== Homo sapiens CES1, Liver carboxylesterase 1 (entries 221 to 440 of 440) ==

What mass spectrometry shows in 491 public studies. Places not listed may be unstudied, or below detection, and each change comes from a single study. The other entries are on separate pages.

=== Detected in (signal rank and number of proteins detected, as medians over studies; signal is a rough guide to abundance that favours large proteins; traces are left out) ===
adipose tissue mast cells	#1600 of 3000 (1 study)
cartilage chondrocytes	#1600 of 3100 (1 study)
medulloblastoma	#2700 of 7700 (2 studies, 2500 to 2800)
jejunal enterocytes	#2400 of 6200 (1 study)
retinal pigment epithelium	#2600 of 7100 (1 study)
lymph node	#1400 of 2000 (1 study)
tumor pericytes	#2300 of 5600 (1 study)
SK-OV-3 cells	#1900 of 3900 (1 study)
low-density neutrophils	#1800 of 3100 (1 study)
osteoblasts	#2700 of 7100 (1 study)
pancreatic neuroendocrine neoplasm	#2700 of 7000 (1 study)
head and neck squamous cell carcinoma tumor	#3200 of 9200 (1 study)
organotypic epidermis	#2700 of 6700 (1 study)
pancreatic cancer cells	#2700 of 6300 (1 study)
cerebellum	#2100 of 3800 (1 study)
thyroid gland	#2200 of 4100 (2 studies)
blood neutrophils	#2300 of 4400 (4 studies, 1900 to 2800)
intestine	#1800 of 2600 (1 study)
dorsolateral prefrontal cortex	#1900 of 2800 (1 study)
bone marrow	#2200 of 3800 (2 studies, 1200 to 3200)
teratoma	#2100 of 3400 (1 study)
tumor	#2900 of 6200 (1 study)
breast tumor	#2500 of 4800 (2 studies, 1700 to 3400)
kidney	#2100 of 3200 (3 studies, 2000 to 2500)
kidney cortex	#2500 of 4600 (2 studies, 2100 to 3000)
olfactory bulb	#2200 of 3300 (1 study)
ovarian tumor	#3400 of 7300 (3 studies, 2600 to 4000)
MDA-MB-415 cells	#2500 of 4000 (1 study)
iPSC-derived cardiac cells	#3300 of 6800 (1 study)
oral squamous cell carcinoma	#2700 of 4600 (1 study)
MCF10A cells	#3700 of 8400 (2 studies, 3300 to 4100)
cerebral cortex	#3100 of 5600 (1 study)
jejunal enteroids	#3400 of 6700 (1 study)
A549 cells (Homo sapiens with Severe acute respiratory syndrome coronavirus 2)	#3200 of 6000 (2 studies, 1500 to 4900)
mammary xenograft tumor (Homo sapiens with Mus musculus)	#3800 of 8100 (1 study)
bone marrow mesenchymal stem cells	#3700 of 7100 (1 study)
MUTZ-3 cells	#2900 of 4200 (1 study)
ovarian carcinoma	#3100 of 4400 (1 study)
astrocytes	#3500 of 5600 (1 study)
iPSC-derived microglia	#3900 of 6700 (2 studies, 3700 to 4100)
prefrontal cortex	#4400 of 8500 (1 study)
fibroblasts	#3900 of 6800 (1 study)
white matter	#4000 of 6900 (1 study)
fibroblasts (Homo sapiens with Human betaherpesvirus 5)	#4000 of 6900 (1 study)
iPSC-derived midbrain progenitor cells	#3900 of 6700 (1 study)
giant cell tumor of bone cells	#4100 of 7000 (1 study)
embryoid bodies	#4200 of 7200 (1 study)
A549 cells (Homo sapiens with Influenza B virus)	#3700 of 5300 (1 study)
osteosarcoma cells	#4300 of 7100 (1 study)
A549-ACE2 cells (Homo sapiens with Severe acute respiratory syndrome coronavirus 2)	#4100 of 6300 (1 study)
colon goblet cells	#4300 of 6800 (1 study)
A549-ACE2 cells	#4200 of 6300 (1 study)
MCF-7 cells	#4600 of 7400 (3 studies, 1100 to 5500)
SW480 cells	#4800 of 7900 (1 study)
transplanted colon organoids	#4400 of 6700 (1 study)
RC-K8 cells	#4800 of 7800 (1 study)
induced pluripotent stem cells	#4700 of 7200 (1 study)
glioblastoma cells	#4700 of 7200 (1 study)
SW620 cells	#5200 of 7900 (1 study)
SUM159PT cells	#5000 of 7200 (1 study)
HEK293 cells	#7400 of 11000 (1 study)
LS180 cells	#7400 of 11000 (1 study)

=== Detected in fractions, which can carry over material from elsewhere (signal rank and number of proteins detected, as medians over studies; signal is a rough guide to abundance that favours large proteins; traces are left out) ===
liver, microsomes	#1 of 3800 (1 study)
liver, low-speed pellet	#9 of 3600 (1 study)
liver, RIPA-soluble fraction	#17 of 2200 (1 study)
liver, S9 fraction	#18 of 850 (1 study)
adipocytes, extracellular vesicles	#23 of 920 (1 study)
MHCC97L cells, culture medium	#28 of 1100 (1 study)
PLB-985 cells, extracellular vesicles	#43 of 1500 (1 study)
primary hepatocytes, culture medium	#35 of 870 (1 study)
PLB-985 cells, extracellular vesicles (Homo sapiens with Aspergillus fumigatus)	#47 of 1500 (1 study)
Ewing sarcoma xenograft tumors, plasma membrane (Homo sapiens with Mus musculus)	#69 of 1800 (1 study)
Caco-2 cells, membranes	#95 of 2600 (1 study)
MOLM-13 cells, mitochondria	#86 of 2100 (1 study)
liver, RIPA-insoluble fraction	#79 of 1600 (1 study)
breast adipose tissue, extracellular vesicles	#110 of 2300 (1 study)
lung, soluble fraction	#110 of 2300 (1 study)
THP-1 cells, culture medium	#120 of 2000 (1 study)
HepaRG cells, culture medium	#45 of 260 (1 study)
liver, mitochondria	#63 of 480 (1 study)
HepG2 cells, culture medium	#110 of 1100 (1 study)
3D bone model, culture medium	#170 of 2300 (1 study)
THP-1 macrophages, lipid droplets	#160 of 1600 (1 study)
Caco-2 cells, culture medium	#190 of 2000 (1 study)
retinal pigment epithelium, mitochondria-enriched fraction	#280 of 4100 (1 study)
skin, cellular extract	#180 of 1500 (1 study)
U937 cells, culture medium	#230 of 2100 (1 study)
bronchoalveolar lavage fluid, depleted of abundant proteins	#210 of 1200 (2 studies, 200 to 210)
monocyte-derived macrophages, culture medium	#190 of 930 (1 study)
aortic valve, extracellular vesicles	#190 of 900 (1 study)
THP-1 macrophages, culture medium	#300 of 1200 (1 study)
blood serum, depleted of abundant proteins	#280 of 1100 (1 study)
retina, lysis buffer extract	#590 of 4400 (1 study)
blood, depleted of abundant proteins	#310 of 1100 (1 study)
aorta, whole extract	#420 of 2000 (1 study)
fibroblasts, mitochondria	#540 of 2300 (1 study)
blood plasma, depleted of abundant proteins	#520 of 2200 (3 studies, 280 to 570)
aorta, anion exchange late peak	#490 of 1700 (1 study)
aorta, heparin cation exchange peak	#520 of 1900 (1 study)
MOLM-14 cells, extracellular vesicles	#640 of 2800 (1 study)
retina, RIPA buffer extract	#980 of 4600 (1 study)
angular gyrus, sarkosyl-insoluble fraction	#1900 of 7500 (1 study)

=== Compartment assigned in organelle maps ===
endoplasmic reticulum	liver, THP-1 cells, A549 cells

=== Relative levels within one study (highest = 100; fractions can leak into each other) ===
liver cancer cell lines 100, bone cancer cell lines 12, pleura cancer cell lines 7, autonomic ganglia cancer cell lines 6, down to soft tissue cancer cell lines 2
HCC1954 cells 100, HCC1569 cells 16, HCC1937 cells 14, LCC2 cells 12, down to SK-BR-3 cells 11
BT-20 cells 100, HCC1143 cells 20, HCC1419 cells 18, MDA-MB-157 cells 15, down to MCF7 cells 10
MDA-MB-468 cells 100, HCC1937 cells 8, MDA-MB-453 cells 8, HCC1599 cells 7, down to SUM185PE cells 6
BT-20 cells 100, HCC1937 cells 2, T47D cells 1, MDA-MB-415 cells 1, down to MCF7 cells 1
MM1 cells 100, THP-1 cells 73, OCI-AML3 cells 46, OCI-AML2 cells 38, down to HEL92.1.7 cells 1
Caco-2 cells membranes 100
adipocytes 100, white adipose tissue 43, stromal vascular fraction 24
PANC-1 cells 100
NCI-H1437 cells culture medium 100, NCI-H1975 cells culture medium 1, NCI-H23 cells culture medium 1
PANC-1 cells 100, PANC-1 and stellate cell co-culture 90
NOMO-1 cells 100, MOLM-16 cells 4, K562 cells 2

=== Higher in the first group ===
actinomycin D + nutlin-3a vs untreated — human A549 lung carcinoma cells (lysate) — 3.8x (n=3)
dexamethasone (1 µM, 48 h) vs untreated — human A549 lung adenocarcinoma cells — 1.6x (n=4)
PRDX6 knockdown vs control siRNA, both with 4 Gy ionizing radiation — human A549 lung carcinoma cells — 2.5x (n=3)
colorectal cancer vs adenoma — colorectal carcinoma tissue vs colorectal adenoma tissue — 2.7x (n=30)
rosiglitazone vs solvent control — adipocytes differentiated in culture from stromal vascular fraction cells of human subcutaneous adipose tissue — 2.4x (n=7)
3D bioreactor vs 2D plate culture, supermeres — conditioned medium of human DiFi colorectal cancer cells — quantified only in Supermere 3D (n=3)
embryoid body differentiation vs undifferentiated stem cells — embryoid bodies differentiated from human HS980 embryonic stem cells vs human HS980 embryonic stem cells — 1.6x (n=3)
cerebral amyloid angiopathy vs non-demented controls (Braak 0-3) — frontal cortex tissue homogenates from human donors — 2.6x (n=5)
venetoclax-azacitidine resistant subline vs parental — human HL-60 acute myeloid leukemia cells — quantified only in resistant (n=4)
sodium butyrate (0.5 mM, 5 days) vs undifferentiated — human HL-60 clone 15 cells — 3.4x (n=4)
sodium butyrate plus IL-5 (5 days) vs undifferentiated — human HL-60 clone 15 cells — 2.8x (n=4)
day 17 of differentiation vs day 0 — human induced pluripotent stem cells differentiated into keratinocytes in culture — 3.6x (n=5)
LPS (24 h) vs unstimulated — human iPSC-derived macrophages (KOLF2 line) differentiated in culture — 2.9x (n=3)
1000 nM PTN vs untreated — human iPSC-derived microglia-like cells — 2.1x (n=4)
basal-out suspension culture vs Matrigel culture, both in differentiation medium for 6 days — human jejunal enteroids derived from adult stem cells — 5.7x (n=4)
apical-out suspension culture vs Matrigel culture, both in differentiation medium for 6 days — human jejunal enteroids derived from adult stem cells — 2x (n=4)
chromophobe renal cell carcinoma tumour vs adjacent healthy kidney tissue — adjacent non-tumour kidney tissue from patients with chromophobe renal cell carcinoma — 21x (n=10)
hepatocellular carcinoma vs intrahepatic cholangiocarcinoma on normal liver — fresh-frozen tumour tissue from patients with liver or bile duct cancers — 23x (n=6)
MALAT1 knockdown vs negative control — human LM3 hepatocellular carcinoma cells — quantified only in MALAT1 knockdown (n=3)
transformed M1B26 cells vs MCF10A cells — FACS-sorted green-labelled human M1B26 cells (transformed MCF10A derivative) vs FACS-sorted red-labelled human MCF10A breast epithelial cells — 4.6x (n=5)
CD44 siRNA knockdown vs control — human MDA-MB-468 breast cancer cells — 1.6x (n=3)
0.5 µM decitabine vs untreated — human MOLM-13 acute myeloid leukemia cells — 2.2x (n=4)
0.5 µM azacytidine vs untreated — human MOLM-13 acute myeloid leukemia cells — 1.8x (n=4)
100 nM crenolanib vs DMSO control — human MOLM-14 acute myeloid leukemia cells — 1.5x (n=3)
crenolanib plus HPI-1 combination vs DMSO control — human MOLM-14 acute myeloid leukemia cells — 1.4x (n=3)
M1 polarization (LPS + IFN-gamma) vs M2 polarization (IL-4 + IL-13) — in vitro polarized macrophages derived from blood monocytes of healthy donors — 2x (n=3)
ZNF217 knockout vs wild type — human RC-K8 lymphoma cell clones — 11x (n=4)
500 nM decitabine vs untreated — human SKOV3-IP1 ovarian cancer cells — quantified only in decitabine (n=3)
primary ciliary dyskinesia vs cystic fibrosis before therapy — sputum of adults and adolescents — 3.4x (n=29)
MVA infection (12 h) vs mock-infected (12 h) — PMA-differentiated human THP-1 macrophages — 1.5x (n=2)
MVA infection with cytosine arabinoside (12 h) vs mock-infected (12 h) — PMA-differentiated human THP-1 macrophages — 1.5x (n=2)
2% DMSO vs N2B27 medium without DMSO — human naive pluripotent stem cells differentiated in 2D culture toward trophectoderm — 1.9x
DON plus prostratin vs untreated — human U937 promonocytic cells — 1.4x (n=3)
reconditioning with whole blood vs decellularized — tissue-engineered human veins — 1.6x (n=15)
severe obesity vs non-obese controls — visceral abdominal adipose tissue of adults — 3.4x (n=16)

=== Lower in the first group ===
adrenocortical tumour vs normal adrenal tissue — adrenal gland tissue from children — 2.5x (n=32)
SARS-CoV-2 infection vs mock — primary human brain astrocytes cultured from healthy cortical tissue — 1.9x (n=3)
HIV-1 and SARS-CoV-2 co-infection vs mock — primary human brain astrocytes cultured from healthy cortical tissue — 2.1x (n=3)
triple-negative breast tumor vs matched adjacent non-tumor tissue — surgically resected breast tissue from patients with triple-negative breast cancer — 11x (n=9)
3D culture vs 2D culture — human C3A hepatocellular carcinoma cells — 12x (n=3)
doxycycline-induced EWSR1-FLI1 knockdown vs untreated — human CHLA-10 Ewing sarcoma cells with doxycycline-inducible EWSR1-FLI1 shRNA — 2.3x (n=3)
primary colorectal cancer tumour vs normal colon tissue — formalin-fixed paraffin-embedded tissue from colorectal cancer patients — 2.1x (n=16)
colorectal cancer tumor vs adjacent normal tissue — colon tissue from colorectal cancer patients — 2.4x (n=45)
colorectal adenocarcinoma vs matched benign colonic mucosa — colorectal adenocarcinoma tissue of colorectal cancer patients vs colonic mucosa of colorectal cancer patients — 1.8x (n=15)
p62 knockdown vs control shRNA — cultured human cancer cells carrying mutant p53 R273H — 1.6x (n=2)
p53 and p62 double knockdown vs control shRNA — cultured human cancer cells carrying mutant p53 R273H — 1.6x (n=2)
active eosinophilic esophagitis vs controls without active disease — esophageal biopsies from people — 19x (n=15)
eosinophilic esophagitis vs healthy control — esophageal epithelial biopsies from adults — 1.8x (n=10)
doxycycline-induced EWSR1-FLI1 knockdown vs untreated — human EW-7 Ewing sarcoma cells with doxycycline-inducible EWSR1-FLI1 shRNA — 2.5x (n=3)
invasive carcinoma vs FOXJ1-negative epithelium — laser-microdissected epithelial cells from human fallopian tube lesions and high-grade serous carcinoma — 1.8x (n=6)
gefitinib-resistant HCC827/GR vs parental HCC827 — human HCC827 lung adenocarcinoma cells — quantified only in HCC827 parental (n=3)
PRMT6 knockout vs wild type — human HepG2 cells — 1.6x (n=3)
PRMT6 knockout vs none, both in JMJD5 knockout cells — human HepG2 cells — 2.2x (n=3)
iPSC 201B7 vs parental dermal fibroblasts — human induced pluripotent stem cells 201B7 vs human dermal fibroblasts HDF1388 in culture — quantified only in Fibroblasts (n=3)
hepatocellular carcinoma tumor vs adjacent non-tumor tissue — liver tissue from patients with hepatocellular carcinoma — 3.3x (n=124)
hepatocellular carcinoma tumor vs matched adjacent non-tumor tissue — liver tissue of hepatocellular carcinoma patients — 2.9x (n=8)
lymphocyte-rich hepatocellular carcinoma vs adjacent normal tissue — formalin-fixed paraffin-embedded liver tissue from patients with hepatocellular carcinoma — 2.5x (n=13)
severe alcohol-related hepatitis vs healthy liver — RIPA-soluble protein fraction of human liver tissue — 5.9x (n=11)
alcohol-related cirrhosis vs healthy liver — RIPA-soluble protein fraction of human liver tissue — 3.3x (n=11)
severe alcohol-related hepatitis vs healthy liver — RIPA-insoluble protein fraction of human liver tissue — 5.2x (n=11)
severe alcohol-related hepatitis vs alcohol-related cirrhosis — RIPA-insoluble protein fraction of human liver tissue — 2.3x (n=11)
lung adenocarcinoma vs matched adjacent normal lung — surgically resected lung tissue from lung adenocarcinoma patients — 3.5x (n=22)
lung tumor vs normal tumor-adjacent tissue — lung tissue of non-small cell lung cancer patients — 2.4x (n=25)
doxycycline-induced EWSR1-FLI1 knockdown vs untreated — human MHH-ES-1 Ewing sarcoma cells with doxycycline-inducible EWSR1-FLI1 shRNA — 2.2x (n=3)
M2a (M-CSF, then IL-4 and IL-13) vs M1 (GM-CSF, then LPS and IFN-γ) — primary human monocyte-derived macrophages differentiated in vitro from blood CD14+ monocytes — 6x (n=4)
M2c (M-CSF, then IL-10) vs M1 (GM-CSF, then LPS and IFN-γ) — primary human monocyte-derived macrophages differentiated in vitro from blood CD14+ monocytes — 5.5x (n=4)
day 10 vs day 1 of differentiation, without IGF1 — primary human myotubes differentiated in culture from skeletal muscle myoblasts in serum-free medium — 1.9x (n=4)
day 10 vs day 1 of differentiation, with IGF1 — primary human myotubes differentiated in culture from skeletal muscle myoblasts in serum-free medium — 3.4x (n=4)
RMC-7977 (168 h) vs DMSO — human PANC-1 pancreatic cancer cells — 1.9x (n=3)
acinar cell carcinoma vs normal — formalin-fixed paraffin-embedded pancreas tissue from people — 6.2x (n=9)
prostate cancer (all five grades pooled) vs benign prostatic hyperplasia — prostate tissue from men after radical prostatectomy — 1.8x (n=5)
doxycycline-induced EWSR1-FLI1 knockdown vs untreated — human RD-ES Ewing sarcoma cells with doxycycline-inducible EWSR1-FLI1 shRNA — 2.6x (n=3)
48 h after enzymatic dissociation vs undissociated monolayer — human induced pluripotent stem cell-derived retinal pigment epithelium monolayers — 1.7x (n=3)
rosiglitazone vs DMSO (8 days) — in vitro differentiated human SGBS adipocytes — 2x (n=3)
10 µM TBBPA vs DMSO (8 days) — in vitro differentiated human SGBS adipocytes — 3.1x (n=4)
10 µM TBBPS vs DMSO (8 days) — in vitro differentiated human SGBS adipocytes — 1.7x (n=4)
10 µM TCBPA vs DMSO (8 days) — in vitro differentiated human SGBS adipocytes — 1.5x (n=4)
10 µM TCBPS vs DMSO (8 days) — in vitro differentiated human SGBS adipocytes — 1.7x (n=4)
doxycycline-induced EWSR1-FLI1 knockdown vs untreated — human SK-ES-1 Ewing sarcoma cells with doxycycline-inducible EWSR1-FLI1 shRNA — 1.8x (n=3)
periprosthetic joint infection vs non-infectious arthroplasty failure — sonicate fluid from arthroplasty components removed at revision surgery from people — 2.4x (n=24)
SW620 vs SW480 cells — human SW620 colorectal adenocarcinoma cells vs human SW480 colorectal adenocarcinoma cells — 1.4x (n=3)
doxycycline-induced EWSR1-FLI1 knockdown vs untreated — human TC-32 Ewing sarcoma cells with doxycycline-inducible EWSR1-FLI1 shRNA — 2.2x (n=3)
PMA-differentiated M0 macrophages vs undifferentiated THP-1 monocytes — PMA-differentiated human THP-1 macrophages vs human THP-1 cells — 2.1x (n=3)

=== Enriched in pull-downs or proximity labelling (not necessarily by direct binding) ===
calnexin-HA pull-down vs untagged-cell pull-down, mock-infected — anti-HA pull-downs of ER-enriched post-mitochondrial fractions from human A549 cells — 18x (n=6)
probe-labelled vs no-probe control, in normal tumor-adjacent tissue — normal tumor-adjacent lung tissue of non-small cell lung cancer patients — 16x (n=10)
probe-labelled vs no-probe control, in tumor tissue — lung tumor tissue of non-small cell lung cancer patients — 11x (n=10)
XO44 probe vs DMSO without probe — streptavidin pull-downs from human MV4-11 cells — 13x (n=2)
1 µM XO44 probe vs no probe (DMSO only) — XO44 probe pull-downs from human MV4-11 cells — 29x (n=2)

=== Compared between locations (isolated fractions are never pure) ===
adipocyte-fraction EVs vs stromal vascular fraction EVs — Homo sapiens extracellular vesicles — 34x higher (n=11)
primary adipocytes vs stromal vascular fraction — Homo sapiens — 4.2x higher (n=7)
cancer-associated fibroblasts vs cancer cell lines — Homo sapiens — 30x higher (n=3)
isolated cerebral vessels vs bulk cortical tissue — cortical brain tissue of healthy adult humans — 5.4x higher (n=4)
cultured fibroblasts vs cultured keratinocytes — Homo sapiens — quantified only in fibroblasts (n=5)
supermeres vs extracellular vesicle pellet, 3D culture — conditioned medium of human DiFi colorectal cancer cells — 10x higher (n=3)
epithelium overlying fibroblastic foci vs IPF alveoli — laser-capture microdissected formalin-fixed lung tissue from humans — 2.6x lower (n=11)
FOXJ1-positive vs FOXJ1-negative epithelium — laser-microdissected epithelial cells from human fallopian tube lesions and high-grade serous carcinoma — 3.2x higher (n=25)
fibroblastic foci vs IPF alveoli — laser-capture microdissected formalin-fixed lung tissue from humans — 1.6x higher (n=12)
hepatic stellate cells vs hepatocytes — Homo sapiens — 78x lower (n=3)
HepG2 cells vs PH5CH hepatocytes — Homo sapiens — 67x higher (n=3)
liver sinusoidal endothelial cells vs hepatocytes — Homo sapiens — 8200x lower (n=3)
blood vessels vs alveoli — laser-microdissected formalin-fixed paraffin-embedded lung sections from people with idiopathic pulmonary fibrosis — 3.2x lower (n=3)
monocytes vs CD8+ T cells — Homo sapiens — quantified only in Monocytes (n=4)
islets vs exocrine tissue, non-pregnant — Homo sapiens — 3.4x lower (n=6)
whole adipose tissue vs stromal vascular fraction — Homo sapiens — 1.8x higher (n=7)